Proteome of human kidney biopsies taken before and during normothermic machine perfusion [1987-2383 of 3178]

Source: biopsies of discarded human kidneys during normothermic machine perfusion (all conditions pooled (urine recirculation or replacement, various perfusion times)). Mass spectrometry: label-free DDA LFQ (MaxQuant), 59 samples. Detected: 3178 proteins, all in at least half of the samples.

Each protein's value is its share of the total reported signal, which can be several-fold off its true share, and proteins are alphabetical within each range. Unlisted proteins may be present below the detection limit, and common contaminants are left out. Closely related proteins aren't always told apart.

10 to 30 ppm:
L-aminoadipate-semialdehyde dehydrogenase-phosphopantetheinyl transferase (AASDHPPT); Mitochondrial potassium channel ATP-binding subunit (ABCB8); ATP-binding cassette sub-family E member 1 (ABCE1); Abl interactor 1 (ABI1); Actin-binding LIM protein 1 (ABLIM1); Acyl-CoA-binding domain-containing protein 5 (ACBD5); 2-amino-3-carboxymuconate-6-semialdehyde decarboxylase (ACMSD); Acyl-coenzyme A thioesterase 1 (ACOT1); Acyl-coenzyme A thioesterase 11 (ACOT11).
Actin-like protein 6A (ACTL6A); Double-stranded RNA-specific adenosine deaminase (ADAR); Adhesion G protein-coupled receptor E5 (ADGRE5); Proteasomal ubiquitin receptor ADRM1 (ADRM1); Afadin (AFDN); Kynurenine formamidase (AFMID); AH receptor-interacting protein (AIP); Alpha-1,3/1,6-mannosyltransferase ALG2 (ALG2); Dolichyl-phosphate beta-glucosyltransferase (ALG5).
AP-3 complex subunit delta-1 (AP3D1); Methylthioribulose-1-phosphate dehydratase (APIP); Apolipoprotein A-II (APOA2); Apolipoprotein L2 (APOL2); Amyloid-beta precursor protein (APP); Rho GTPase-activating protein 18 (ARHGAP18); Rho guanine nucleotide exchange factor 12 (ARHGEF12); Armadillo repeat-containing X-linked protein 1 (ARMCX1); Arylsulfatase D (ARSD).
Ubiquitin-like-conjugating enzyme ATG3 (ATG3); Atlastin-3 (ATL3); Endoplasmic reticulum transmembrane helix translocase (ATP13A1); Plasma membrane calcium-transporting ATPase 1 (ATP2B1); ATP synthase F(0) complex subunit f, mitochondrial (ATP5MF); V-type proton ATPase subunit F (ATP6V1F); ATP synthase mitochondrial F1 complex assembly factor 1 (ATPAF1); Ataxin-10 (ATXN10); BAR/IMD domain-containing adapter protein 2 (BAIAP2).
Branched-chain alpha-ketoacid dehydrogenase kinase (BCKDK); Lys-63-specific deubiquitinase BRCC36 (BRCC3); Bone marrow stromal antigen 2 (BST2); eIF5-mimic protein 2 (BZW1); C4b-binding protein alpha chain (C4BPA); Complement component C8 alpha chain (C8A); Multifunctional protein CAD (CAD); Calcium/calmodulin-dependent protein kinase type II subunit delta (CAMK2D); Calcyphosin (CAPS).
Caspase recruitment domain-containing protein 19 (CARD19); Calcium-regulated heat-stable protein 1 (CARHSP1); Caveolin-1 (CAV1); Coiled-coil domain-containing protein 93 (CCDC93); Complement component C1q receptor (CD93); CD99 antigen (CD99); Serine/threonine-protein kinase MRCK beta (CDC42BPB); Cadherin-6 (CDH6); Cadherin-related family member 5 (CDHR5).
CDP-diacylglycerol--inositol 3-phosphatidyltransferase (CDIPT); Cell adhesion molecule CEACAM1 (CEACAM1); Centrosomal protein of 290 kDa (CEP290); Ceramide synthase 2 (CERS2); Liver carboxylesterase 1 (CES1); Coiled-coil-helix-coiled-coil-helix domain-containing protein 2 (CHCHD2/CHCHD2P9); Chloride intracellular channel protein 2 (CLIC2); Chloride intracellular channel protein 5 (CLIC5); Clathrin heavy chain 2 (CLTCL1).
Calponin-3 (CNN3); COMM domain-containing protein 2 (COMMD2); COMM domain-containing protein 3 (COMMD3); COMM domain-containing protein 9 (COMMD9); COP9 signalosome complex subunit 8 (COPS8); Ubiquinone biosynthesis monooxygenase COQ6, mitochondrial (COQ6); Atypical kinase COQ8A, mitochondrial (COQ8A); Cytochrome c oxidase assembly protein COX20, mitochondrial (COX20); C-reactive protein (CRP).
Cold shock domain-containing protein E1 (CSDE1); Casein kinase I isoform alpha (CSNK1A1/CSNK1A1L); Di-N-acetylchitobiase (CTBS); Cullin-2 (CUL2); Cullin-5 (CUL5); Steroid 17-alpha-hydroxylase/17,20 lyase (CYP17A1); Cytochrome P450 1B1 (CYP1B1); Dynactin subunit 3 (DCTN3); DCN1-like protein 1 (DCUN1D1).
DNA fragmentation factor subunit alpha (DFFA); DnaJ homolog subfamily A member 3, mitochondrial (DNAJA3); DnaJ homolog subfamily B member 11 (DNAJB11); DnaJ homolog subfamily C member 3 (DNAJC3); DnaJ homolog subfamily C member 5 (DNAJC5); Dedicator of cytokinesis protein 1 (DOCK1); Developmentally-regulated GTP-binding protein 1 (DRG1); Thymidylate kinase (DTYMK); Dual specificity protein phosphatase 23 (DUSP23).
Deoxyuridine 5'-triphosphate nucleotidohydrolase, mitochondrial (DUT); Proteasome adapter and scaffold protein ECM29 (ECPAS); Ephrin-B1 (EFNB1); Eukaryotic translation initiation factor 2 subunit 2 (EIF2S2); Eukaryotic translation initiation factor 3 subunit E (EIF3E); Gamma-enolase (ENO2); Ectonucleoside triphosphate diphosphohydrolase 1 (ENTPD1); Band 4.1-like protein 5 (EPB41L5); Epsin-1 (EPN1).
Epidermal growth factor receptor substrate 15 (EPS15); Exocyst complex component 4 (EXOC4); FAS-associated factor 2 (FAF2); Fibulin-1 (FBLN1); Fibulin-5 (FBLN5); IgG receptor FcRn large subunit p51 (FCGRT); L-fucose kinase (FCSK); Dimethylaniline monooxygenase [N-oxide-forming] 4 (FMO4); Flavin-containing monooxygenase 5 (FMO5).
Protein farnesyltransferase/geranylgeranyltransferase type-1 subunit alpha (FNTA); Ras GTPase-activating protein-binding protein 2 (G3BP2); Lysosomal acid glucosylceramidase (GBA1); 2-amino-3-ketobutyrate coenzyme A ligase, mitochondrial (GCAT); Lysophospholipase D GDPD3 (GDPD3); Glutaredoxin-related protein 5, mitochondrial (GLRX5); Cytokine-like nuclear factor N-PAC (GLYR1); Golgi phosphoprotein 3 (GOLPH3); Eukaryotic peptide chain release factor GTP-binding subunit ERF3A (GSPT1).
Guanylate kinase (GUK1); Glycogen [starch] synthase, muscle (GYS1); Histone H1.10 (H1-10); GDH/6PGL endoplasmic bifunctional protein (H6PD); Histidine--tRNA ligase, mitochondrial (HARS2); 5'-deoxynucleotidase HDDC2 (HDDC2); HIG1 domain family member 1A, mitochondrial (HIGD1A); Adenosine 5'-monophosphoramidase HINT3 (HINT3); Huntingtin-interacting protein 1 (HIP1).
HLA class II histocompatibility antigen, DP alpha 1 chain (HLA-DPA1); Histidine-rich glycoprotein (HRG); HCLS1-binding protein 3 (HS1BP3); Heat shock 70 kDa protein 12B (HSPA12B); Huntingtin (HTT); Gamma-interferon-inducible lysosomal thiol reductase (IFI30); Immunoglobulin kappa variable 3-15 (IGKV3-15/IGKV3D-15/IGKV3-7/…); Inverted formin-2 (INF2); Integrin alpha-2 (ITGA2).
Integrin beta-3 (ITGB3); Iodotyrosine deiodinase 1 (IYD); KN motif and ankyrin repeat domain-containing protein 2 (KANK2); Katanin p80 WD40 repeat-containing subunit B1 (KATNB1); 3-ketodihydrosphingosine reductase (KDSR); Importin subunit alpha-3 (KPNA4); Keratin, type I cytoskeletal 19 (KRT19); Trans-3-hydroxy-L-proline dehydratase (L3HYPDH); Ragulator complex protein LAMTOR2 (LAMTOR2).
Ragulator complex protein LAMTOR3 (LAMTOR3); Ragulator complex protein LAMTOR5 (LAMTOR5); Galectin-2 (LGALS2); Legumain (LGMN); Protein lin-7 homolog C (LIN7C); VIP36-like protein (LMAN2L); Lysophosphatidylcholine acyltransferase 2 (LPCAT2); Lysophospholipid acyltransferase 5 (LPCAT3); Protein LRATD2 (LRATD2).
Leucine-rich repeat-containing protein 40 (LRRC40); Latexin (LXN); Mannosyl-oligosaccharide 1,2-alpha-mannosidase IA (MAN1A1); Dual specificity mitogen-activated protein kinase kinase 1 (MAP2K1); Mitogen-activated protein kinase 14 (MAPK14); Myristoylated alanine-rich C-kinase substrate (MARCKS); Muscleblind-like protein 1 (MBNL1); Malonyl-CoA-acyl carrier protein transacylase, mitochondrial (MCAT); Methylmalonyl-CoA epimerase, mitochondrial (MCEE).
Calcium uniporter protein, mitochondrial (MCU); Mitochondrial calcium uniporter regulator 1 (MCUR1); Enoyl-[acyl-carrier-protein] reductase, mitochondrial (MECR); Inositol oxygenase (MIOX); DBH-like monooxygenase protein 1 (MOXD1); Mitochondrial inner membrane protein Mpv17 (MPV17); C-type mannose receptor 2 (MRC2); Large ribosomal subunit protein uL13m (MRPL13); Large ribosomal subunit protein bL19m (MRPL19).
Large ribosomal subunit protein mL37 (MRPL37); Large ribosomal subunit protein mL38 (MRPL38); Large ribosomal subunit protein mL45 (MRPL45); Large ribosomal subunit protein mL46 (MRPL46); Small ribosomal subunit protein uS17m (MRPS17); Small ribosomal subunit protein uS2m (MRPS2); Small ribosomal subunit protein bS1m (MRPS28); Small ribosomal subunit protein mS35 (MRPS35); Small ribosomal subunit protein uS9m (MRPS9).
Cytochrome c oxidase subunit 3 (MT-CO3); Protein LYRIC (MTDH); Myeloid-associated differentiation marker (MYADM); NEDD8-activating enzyme E1 regulatory subunit (NAE1); Nicotinate phosphoribosyltransferase (NAPRT); NADH dehydrogenase [ubiquinone] 1 alpha subcomplex assembly factor 2 (NDUFAF2); NADH dehydrogenase [ubiquinone] 1 alpha subcomplex assembly factor 4 (NDUFAF4); Nebulette (NEBL); Neuronal growth regulator 1 (NEGR1).
Nuclear factor NF-kappa-B p105 subunit (NFKB1); NHL repeat-containing protein 2 (NHLRC2); Nipped-B-like protein (NIPBL); NLR family member X1 (NLRX1); Glycylpeptide N-tetradecanoyltransferase 1 (NMT1); Nucleolar protein 58 (NOP58); N-acetylneuraminate lyase (NPL); Nuclear receptor-interacting protein 2 (NRIP2); Neuropilin-1 (NRP1).
Cytosolic purine 5'-nucleotidase (NT5C2); Iron-sulfur cluster transfer protein NUBPL (NUBPL); Nucleobindin-2 (NUCB2); Nucleoside diphosphate-linked moiety X motif 6 (NUDT6); Nuclear pore complex protein Nup160 (NUP160); UDP-N-acetylglucosamine--peptide N-acetylglucosaminyltransferase 110 kDa subunit (OGT); Olfactomedin-like protein 1 (OLFML1); Prolyl 4-hydroxylase subunit alpha-1 (P4HA1); Protein-arginine deiminase type-2 (PADI2).
Polyadenylate-binding protein-interacting protein 1 (PAIP1); Serine/threonine-protein kinase PAK 2 (PAK2); Paralemmin-1 (PALM); 4'-phosphopantetheine phosphatase (PANK4); Protein PBDC1 (PBDC1); Programmed cell death protein 5 (PDCD5); [Pyruvate dehydrogenase (acetyl-transferring)] kinase isozyme 3, mitochondrial (PDK3); PDZ and LIM domain protein 5 (PDLIM5); Prefoldin subunit 2 (PFDN2).
Phytanoyl-CoA dioxygenase, peroxisomal (PHYH); Peptidyl-prolyl cis-trans isomerase NIMA-interacting 1 (PIN1); 1-phosphatidylinositol 4,5-bisphosphate phosphodiesterase delta-1 (PLCD1); 5'-3' exonuclease PLD3 (PLD3); Pleckstrin homology domain-containing family A member 7 (PLEKHA7); Plasminogen (PLG); Phospholipid phosphatase 1 (PLPP1); GDP-fucose protein O-fucosyltransferase 1 (POFUT1); Serum paraoxonase/arylesterase 2 (PON2).
Peptidyl-prolyl cis-trans isomerase-like 1 (PPIL1); Protein phosphatase 1F (PPM1F); Protoporphyrinogen oxidase (PPOX); Protein phosphatase 1 regulatory subunit 12A (PPP1R12A); Protein phosphatase 1 regulatory subunit 21 (PPP1R21); Serine/threonine-protein phosphatase 2A 55 kDa regulatory subunit B alpha isoform (PPP2R2A); Serine/threonine-protein phosphatase 6 catalytic subunit (PPP6C); 5'-AMP-activated protein kinase catalytic subunit alpha-2 (PRKAA2); Phosphoribosyl pyrophosphate synthase-associated protein 1 (PRPSAP1).
Protein PRRC1 (PRRC1); 26S proteasome non-ATPase regulatory subunit 10 (PSMD10); Proteasome activator complex subunit 3 (PSME3); Paraspeckle component 1 (PSPC1); Inactive tyrosine-protein kinase 7 (PTK7); Pentraxin-related protein PTX3 (PTX3); Peroxisomal membrane protein 2 (PXMP2); Paxillin (PXN); Glycogen phosphorylase, liver form (PYGL).
Queuosine 5'-phosphate N-glycosylase/hydrolase (QNG1); Rab11 family-interacting protein 1 (RAB11FIP1); Rab11 family-interacting protein 5 (RAB11FIP5); Ras-related protein Rab-23 (RAB23); Ras-related protein Rab-8B (RAB8B); Ras-related protein Rab-9A (RAB9A); Geranylgeranyl transferase type-2 subunit alpha (RABGGTA); UV excision repair protein RAD23 homolog A (RAD23A); Ankycorbin (RAI14).
Ran GTPase-activating protein 1 (RANGAP1); Rap1 GTPase-activating protein 1 (RAP1GAP); Rap1 GTPase-GDP dissociation stimulator 1 (RAP1GDS1); Serine hydrolase RBBP9 (RBBP9); RNA-binding protein 3 (RBM3); RNA-binding protein 8A (RBM8A); Retinol-binding protein 1 (RBP1); Reticulocalbin-2 (RCN2); GTP-binding protein Rheb (RHEB).
Rho-related GTP-binding protein RhoB (RHOB); Reactive oxygen species modulator 1 (ROMO1); Protein XRP2 (RP2); Replication protein A 32 kDa subunit (RPA2); Large ribosomal subunit protein eL29 (RPL29); Large ribosomal subunit protein eL36 (RPL36); Large ribosomal subunit protein eL43 (RPL37A); Small ribosomal subunit protein uS19 (RPS15); Small ribosomal subunit protein eS17 (RPS17).
Ribosomal protein eS27-like (RPS27L); Ribosomal protein S6 kinase alpha-1 (RPS6KA1); Ribosomal protein S6 kinase alpha-3 (RPS6KA3); RUN and FYVE domain-containing protein 1 (RUFY1); Deoxynucleoside triphosphate triphosphohydrolase SAMHD1 (SAMHD1); Small COPII coat GTPase SAR1A (SAR1A); Small COPII coat GTPase SAR1B (SAR1B); Spliceosome associated factor 3, U4/U6 recycling protein (SART3); Secretory carrier-associated membrane protein 1 (SCAMP1).
45 kDa calcium-binding protein (SDF4); Protein transport protein Sec61 subunit alpha isoform 1 (SEC61A1); Selenide, water dikinase 1 (SEPHS1); Septin-10 (SEPTIN10); Septin-6 (SEPTIN6); Septin-8 (SEPTIN8); Plasminogen activator inhibitor 1 (SERPINE1); Pigment epithelium-derived factor (SERPINF1); Small glutamine-rich tetratricopeptide repeat-containing protein alpha (SGTA).
Endophilin-A2 (SH3GL1); Endophilin-B1 (SH3GLB1); Endophilin-B2 (SH3GLB2); NAD-dependent protein deacylase sirtuin-5, mitochondrial (SIRT5); Superkiller complex protein 3 (SKIC3); Solute carrier family 12 member 7 (SLC12A7); Solute carrier family 22 member 11 (SLC22A11); Solute carrier family 22 member 13 (SLC22A13); Solute carrier family 22 member 2 (SLC22A2).
Proton-coupled zinc antiporter SLC30A9, mitochondrial (SLC30A9); Solute carrier family 35 member F6 (SLC35F6); Metal cation symporter ZIP14 (SLC39A14); Large neutral amino acids transporter small subunit 4 (SLC43A2); Multidrug and toxin extrusion protein 1 (SLC47A1); Sodium/glucose cotransporter 4 (SLC5A9); Solute carrier family 67 member A1 (SLC67A1); Large neutral amino acids transporter small subunit 2 (SLC7A8); Solute carrier organic anion transporter family member 4C1 (SLCO4C1).
Structural maintenance of chromosomes protein 3 (SMC3); Small integral membrane protein 20 (SMIM20); Sterol O-acyltransferase 1 (SOAT1); Sortilin (SORT1); Signal peptidase complex subunit 3 (SPCS3); Mitochondrial inner membrane m-AAA protease component paraplegin (SPG7); SPRY domain-containing protein 7 (SPRYD7); Signal recognition particle subunit SRP68 (SRP68); Serine/arginine repetitive matrix protein 2 (SRRM2).
Serrate RNA effector molecule homolog (SRRT); Serine/arginine-rich splicing factor 3 (SRSF3); Translocon-associated protein subunit gamma (SSR3); Metalloreductase STEAP4 (STEAP4); Stimulator of interferon genes protein (STING1); Serine/threonine-protein kinase 24 (STK24); Dolichyl-diphosphooligosaccharide--protein glycosyltransferase subunit STT3B (STT3B); Sulfotransferase 1A1 (SULT1A1); Transcription elongation factor SPT6 (SUPT6H).
Switch-associated protein 70 (SWAP70); TBC1 domain family member 4 (TBC1D4); Tubulin-folding cofactor B (TBCB); Transcription elongation factor A protein 1 (TCEA1); Mitochondrial import inner membrane translocase subunit Tim23 (TIMM23/TIMM23B); Mitochondrial import inner membrane translocase subunit Tim8 A (TIMM8A); Metalloproteinase inhibitor 3 (TIMP3); Talin-2 (TLN2); Protein lifeguard 3 (TMBIM1).
Calcium load-activated calcium channel (TMCO1); Transmembrane emp24 domain-containing protein 1 (TMED1); Transmembrane emp24 domain-containing protein 5 (TMED5); Transmembrane protein 126A (TMEM126A); Transmembrane protein 143 (TMEM143); Mechanosensitive cation channel TMEM63A (TMEM63A); Transmembrane protein 65 (TMEM65); Tropomodulin-2 (TMOD2); Thioredoxin-related transmembrane protein 2 (TMX2).
Protein disulfide-isomerase TMX3 (TMX3); 182 kDa tankyrase-1-binding protein (TNKS1BP1); Tensin-2 (TNS2); Tensin-3 (TNS3); TOM1-like protein 1 (TOM1L1); TOM1-like protein 2 (TOM1L2); Trafficking protein particle complex subunit 3 (TRAPPC3); Tripartite motif-containing protein 2 (TRIM2); E3 ubiquitin/ISG15 ligase TRIM25 (TRIM25).
TRIO and F-actin-binding protein (TRIOBP); tRNA methyltransferase 10 homolog C (TRMT10C); Tumor susceptibility gene 101 protein (TSG101); Thiosulfate:glutathione sulfurtransferase (TSTD1); Tubulin gamma-1 chain (TUBG1/TUBG2); Thioredoxin domain-containing protein 12 (TXNDC12); NEDD8-activating enzyme E1 catalytic subunit (UBA3); Ubiquitin-like modifier-activating enzyme 5 (UBA5); Ubiquitin-like modifier-activating enzyme 6 (UBA6).
Ubiquitin-associated protein 2-like (UBAP2L); NEDD8-conjugating enzyme Ubc12 (UBE2M); UBX domain-containing protein 1 (UBXN1); Ubiquitin-fold modifier 1 (UFM1); Protein VAC14 homolog (VAC14); Vacuolar protein sorting-associated protein 18 homolog (VPS18); Vacuolar protein-sorting-associated protein 25 (VPS25); VPS35 endosomal protein-sorting factor-like (VPS35L); Vacuolar protein sorting-associated protein 4A (VPS4A).
Syndetin (VPS50); von Willebrand factor A domain-containing protein 5A (VWA5A); von Willebrand factor (VWF); Actin-binding protein WASF2 (WASF2); WD repeat-containing protein 13 (WDR13); Methylosome protein WDR77 (WDR77); Xaa-Pro aminopeptidase 3 (XPNPEP3); Tyrosine--tRNA ligase, cytoplasmic (YARS1); 14-3-3 protein beta/alpha (YWHAB).
Zinc finger CCCH-type antiviral protein 1 (ZC3HAV1).

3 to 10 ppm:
Lysophosphatidic acid phosphatase type 6 (ACP6); Developmentally-regulated GTP-binding protein 2 (DRG2); Golgi-specific brefeldin A-resistance guanine nucleotide exchange factor 1 (GBF1); Immediate early response 3-interacting protein 1 (IER3IP1); Alpha-mannosidase 2 (MAN2A1); Dual specificity mitogen-activated protein kinase kinase 2 (MAP2K2); Mitochondrial fission factor (MFF); Large ribosomal subunit protein uL1m (MRPL1); Phosphoacetylglucosamine mutase (PGM3); Glutamine--tRNA ligase (QARS1); RNA-binding protein 14 (RBM14); SCY1-like protein 2 (SCYL2); Syndecan-4 (SDC4); Splicing factor 3B subunit 2 (SF3B2); Transmembrane protein 11, mitochondrial (TMEM11); Tetraspanin-9 (TSPAN9); Ufm1-specific protease 2 (UFSP2); Vacuolar protein sorting-associated protein 26C (VPS26C).